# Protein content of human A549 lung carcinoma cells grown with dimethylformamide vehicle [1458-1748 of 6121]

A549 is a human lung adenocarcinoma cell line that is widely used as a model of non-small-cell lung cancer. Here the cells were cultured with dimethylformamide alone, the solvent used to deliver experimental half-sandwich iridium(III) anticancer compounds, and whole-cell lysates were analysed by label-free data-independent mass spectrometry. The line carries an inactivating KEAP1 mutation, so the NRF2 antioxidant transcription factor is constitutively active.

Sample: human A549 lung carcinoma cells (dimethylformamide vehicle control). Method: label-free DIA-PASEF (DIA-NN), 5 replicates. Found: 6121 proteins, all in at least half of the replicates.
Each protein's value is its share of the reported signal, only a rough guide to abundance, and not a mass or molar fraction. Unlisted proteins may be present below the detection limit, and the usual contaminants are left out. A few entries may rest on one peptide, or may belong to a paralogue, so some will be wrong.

Rank,Gene,Abundance (ppm)
1458,CPSF4,110
1459,NUP88,110
1460,PTGR2,110
1461,PTPN9,110
1462,VASP,110
1463,SCARB2,110
1464,ERGIC1,110
1465,TOP2B,110
1466,DDX24,110
1467,PPIF,110
1468,ARPC1B,110
1469,TRIM25,110
1470,DHX57,110
1471,SLC25A1,110
1472,ATP5ME,110
1473,ELOC,110
1474,FTSJ3,110
1475,ADAR,110
1476,TBK1,110
1477,SH3BGRL,110
1478,CKAP5,110
1479,ERLIN2,110
1480,CSTF2,110
1481,CCAR1,110
1482,NDUFB10,110
1483,DHRS7B,110
1484,DYNC1I2,110
1485,GRSF1,110
1486,RAP1GAP,110
1487,ARL2,110
1488,SF3B5,110
1489,IMPDH,110
1490,SORD,110
1491,SCYL3,110
1492,UBE2L6,110
1493,GNAI2,110
1494,HADH,110
1495,HAT1,110
1496,SMC4,110
1497,DIS3,110
1498,UBE2H,110
1499,CPSF6,110
1500,TM9SF3,110
1501,CDC27,110
1502,GNAI1,110
1503,HGD,110
1504,ADSL,110
1505,UGP2,110
1506,MRPS7,110
1507,TP53BP1,110
1508,USP4,110
1509,PPIL1,110
1510,TSR1,110
1511,FH,100
1512,GCSH,100
1513,CUTA,100
1514,EXOSC7,100
1515,EPDR1,100
1516,LBR,100
1517,ALDH3B1,100
1518,MRPL46,100
1519,THOP1,100
1520,MRPS2,100
1521,EFHD2,100
1522,GALNT2,100
1523,PELP1,100
1524,IREB2,100
1525,SCAMP1,100
1526,CMC1,100
1527,METTL1,100
1528,ERLIN1,100
1529,ACACA,100
1530,ATP1B3,100
1531,MPDU1,100
1532,HECTD4,100
1533,SUGP2,100
1534,MYH10,100
1535,DDX23,100
1536,NBN,100
1537,CDK2,100
1538,SEC13,100
1539,PSMG2,100
1540,FLII,100
1541,C11orf98,100
1542,VTA1,100
1543,KLC1,100
1544,ADAM10,100
1545,WDR55,100
1546,SIN3A,100
1547,HECTD1,100
1548,RFC2,100
1549,TTN,100
1550,ALG5,100
1551,TJP1,100
1552,ARSL,100
1553,HSPA4L,100
1554,MRPS18A,100
1555,DNAJA3,100
1556,PLOD2,100
1557,HAX1,100
1558,PRPF40A,100
1559,CYFIP1,100
1560,VPS4B,100
1561,GLB1,100
1562,KIF13B,100
1563,MISP,100
1564,CSNK1A1,100
1565,QSOX2,100
1566,RMDN3,100
1567,ANKRD50,100
1568,SLC25A11,100
1569,GSTK1,100
1570,MT-ND1,100
1571,ARPC1A,100
1572,MSH2,100
1573,NT5C,100
1574,MMUT,100
1575,SCRIB,99
1576,WNK1,99
1577,PALLD,99
1578,PHKB,99
1579,TCEA1,99
1580,MRPL4,99
1581,SRRM2,99
1582,PRXL2A,99
1583,IQGAP2,99
1584,AIMP1,99
1585,CNOT1,99
1586,CHLSN,99
1587,HLA-C,99
1588,EEF1E1,99
1589,MAGED2,99
1590,CPSF3,98
1591,GBA1,98
1592,PPAT,98
1593,ERP44,98
1594,NAA15,98
1595,DDX52,98
1596,RPS6KA3,98
1597,PSPH,98
1598,SPINT2,98
1599,SNRPA,98
1600,PDCD6,97
1601,ADISSP,97
1602,BAZ1B,97
1603,AATF,97
1604,MRPL58,97
1605,EIF4E2,97
1606,CYBC1,97
1607,ARPP19,97
1608,NDUFA12,97
1609,MYO1E,97
1610,C11orf54,97
1611,DHX37,97
1612,PTRH2,97
1613,DENR,97
1614,ACAD10,96
1615,METAP2,96
1616,ZER1,96
1617,H1-10,96
1618,GTPBP4,96
1619,MRPS11,96
1620,M6PR,96
1621,PIN4,96
1622,ASPSCR1,96
1623,CLN3,96
1624,RPA2,96
1625,ARHGAP18,95
1626,TPM1,95
1627,HNRNPLL,95
1628,PIK3R1,95
1629,TARDBP,95
1630,TBC1D15,95
1631,STRAP,95
1632,COA3,95
1633,FLOT1,95
1634,VAC14,95
1635,B4GALT1,95
1636,TIMM8A,95
1637,TWF2,95
1638,DAP3,95
1639,UBE2Z,94
1640,PPP1R12A,94
1641,LSM2,94
1642,MGA,94
1643,GLA,94
1644,ARHGAP35,94
1645,MTHFD2,94
1646,MAPK14,94
1647,MACF1,94
1648,NDUFB8,94
1649,PRPF38B,94
1650,IDH3B,94
1651,ITGB4,94
1652,TXNL1,93
1653,POLD1,93
1654,MRPS30,93
1655,IBA57,93
1656,SMAD2,93
1657,AGK,93
1658,NPLOC4,93
1659,HNRNPA0,93
1660,PREB,93
1661,TFAM,93
1662,CTSZ,93
1663,KPNA4,93
1664,MTHFS,93
1665,DNM2,93
1666,FOXK1,92
1667,BUD31,92
1668,SNRPA1,92
1669,ERAP1,92
1670,MT-ATP8,92
1671,PDP1,92
1672,PFKL,92
1673,SH3KBP1,92
1674,PTGES,92
1675,UTP20,92
1676,MKI67,92
1677,DCTN3,92
1678,WDR11,92
1679,USP10,92
1680,ADRM1,92
1681,TMEM33,92
1682,ANKFY1,91
1683,STXBP3,91
1684,PAK2,91
1685,PSME3,91
1686,BRAT1,91
1687,TKFC,91
1688,PRKAR1A,91
1689,NDUFA8,91
1690,TMEM43,91
1691,AIP,91
1692,GTF3C3,91
1693,EDC4,90
1694,GALK1,90
1695,DARS2,90
1696,CUTC,90
1697,APEH,90
1698,KPNA6,90
1699,DRG2,90
1700,CD14,90
1701,ACIN1,90
1702,SRXN1,90
1703,SNX3,90
1704,GYS1,90
1705,KIF2A,90
1706,PNN,90
1707,RRP9,90
1708,RAD23A,90
1709,TRIM47,90
1710,VPS25,89
1711,MRPS23,89
1712,THADA,89
1713,GSDME,89
1714,DTNB,89
1715,FHL1,89
1716,TAX1BP3,89
1717,SNAPIN,89
1718,CCDC124,89
1719,COMMD2,88
1720,PABPN1,88
1721,CLIP1,88
1722,ADA,88
1723,DHX30,88
1724,ADPGK,88
1725,CHD1L,88
1726,FECH,88
1727,LIG3,88
1728,ANP32E,88
1729,PHF5A,88
1730,MT-ATP6,88
1731,NEO1,88
1732,KDM1A,88
1733,NCOA5,88
1734,AK4,88
1735,RAB18,87
1736,hCG_1984214,87
1737,PPP1R14B,87
1738,NUP188,87
1739,PHTF1,87
1740,LETM1,87
1741,VKORC1,87
1742,RPL38,87
1743,DIAPH1,87
1744,FADD,87
1745,ADH5,87
1746,SAR1B,87
1747,PRPSAP2,87
1748,TFB2M,87